Title: Homo sapiens Protein tyrosine phosphatase type IVA 3 (PTP4A3) [O75365]

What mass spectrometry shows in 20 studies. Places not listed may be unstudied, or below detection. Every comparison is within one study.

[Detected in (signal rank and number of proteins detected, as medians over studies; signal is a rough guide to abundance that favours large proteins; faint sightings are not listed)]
- iPSC-derived dopaminergic neurons: rank 1600 of 8800 (1 study)
- retinal pigment epithelium: rank 3300 of 7100 (1 study)
- NCI-H660 cells: rank 4900 of 9500 (1 study)
- HMy2.C1R cells: rank 4600 of 7700 (1 study)
- prefrontal cortex: rank 4800 of 8500 (1 study)
- D283 Med cells: rank 5300 of 9600 (1 study)
- head and neck squamous cell carcinoma tumor: rank 5700 of 9200 (1 study)
- RC-K8 cells: rank 5400 of 7800 (1 study)

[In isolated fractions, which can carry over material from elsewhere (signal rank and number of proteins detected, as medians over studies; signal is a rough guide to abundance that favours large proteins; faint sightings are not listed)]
- C91/PL cells, virions (Homo sapiens with Human T-lymphotropic virus 1): rank 570 of 2100 (1 study)

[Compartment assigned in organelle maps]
- nucleus (UniProt gives cell membrane and early endosome): NCI-H2009 cells
- plasma membrane: iNeurons

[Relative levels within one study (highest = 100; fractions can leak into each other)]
- HCC1569 cells 100, HCC1187 cells 56, HCC1937 cells 40, LCC2 cells 40, down to HCC70 cells 28
- HCC1599 cells 100, HCC1937 cells 61, HCC2157 cells 48, SUM185PE cells 37, down to MDA-MB-468 cells 21
- COG-LL-394h cells 100, COG-LL-355h cells 98, 697 cells 91, REH cells 88, down to Jurkat cells 10

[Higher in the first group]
- 10 mM FAC vs untreated — human Huh7 hepatoma cells — 1.6-fold (n=4)
- 10 mM FAC with copper vs untreated — human Huh7 hepatoma cells — 1.8-fold (n=4)
- day 7 of neuronal induction vs undifferentiated iPSCs — human iPSC-derived cells carrying doxycycline-inducible NGN2, cultured feeder-free — 2.4-fold (n=3)
- day 14 of neuronal induction vs undifferentiated iPSCs — human iPSC-derived cells carrying doxycycline-inducible NGN2, cultured feeder-free — 3.3-fold (n=3)
- IFN-γ (48 h) vs no IFN-γ, both with PTP4A1 siRNA — human NCI-H1944 lung adenocarcinoma cells — 1.4-fold (n=3)
- differentiation for 10 days vs undifferentiated, wild type — human SH-SY5Y neuroblastoma cells — quantified only in WT differentiated 10 (n=3)
- hypoxia vs normoxia, both at pH 7.4 — human SW1222 colorectal cancer cells — quantified only in hypoxia pH 7.4 (n=3)

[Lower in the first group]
- erdafitinib-resistant vs parental — human JMSU1 bladder cancer cells — 2.6-fold (n=3)
- compound T (48 h) vs DMSO — human LNCaP cells — 1.8-fold (n=3)
- 12 h after enzymatic dissociation vs undissociated monolayer — human induced pluripotent stem cell-derived retinal pigment epithelium monolayers — 1.7-fold (n=3)
- 48 h after enzymatic dissociation vs undissociated monolayer — human induced pluripotent stem cell-derived retinal pigment epithelium monolayers — 2.3-fold (n=3)
- 10 µM TBBPS vs DMSO (8 days) — in vitro differentiated human SGBS adipocytes — 2.2-fold (n=4)